# Leukotriene B5

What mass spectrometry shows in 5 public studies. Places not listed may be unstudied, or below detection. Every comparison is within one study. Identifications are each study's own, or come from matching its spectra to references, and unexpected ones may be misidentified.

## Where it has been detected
- blood plasma (Homo sapiens) [4 studies]
- liver (Mus musculus) [1 study]

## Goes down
- liver of 16-week-old C3H mice; tx-j Atp7b mutant (Wilson disease model) vs C3H control: 2.7× (n=12)